PF3D7_1306600 – V-type proton ATPase subunit H in Plasmodium falciparum [Q8IEP9]

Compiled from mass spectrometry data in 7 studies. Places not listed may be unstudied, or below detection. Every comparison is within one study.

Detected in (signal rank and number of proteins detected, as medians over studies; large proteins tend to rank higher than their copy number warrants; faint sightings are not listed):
  stage V gametocytes [rank 400 of 2300 (1 study)]
  asexual blood stage (Plasmodium falciparum with Homo sapiens) [rank 780 of 5900 (1 study)]
  cultured cells [rank 920 of 3800 (2 studies, 910 to 930)]
  gametocytes [rank 1600 of 4300 (1 study)]
  cultured cells (Plasmodium falciparum with Homo sapiens) [rank 1500 of 2500 (1 study)]

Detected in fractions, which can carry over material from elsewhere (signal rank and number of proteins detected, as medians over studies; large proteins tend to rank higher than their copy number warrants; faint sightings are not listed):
  gametocytes, 25-35% sucrose fraction [rank 260 of 1600 (1 study)]

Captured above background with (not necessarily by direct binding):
  click-chemistry pull-downs of alkylated proteins from Plasmodium falciparum-infected human red blood cells | OZ727 probe (1 h) vs DMSO | 130× (n=6)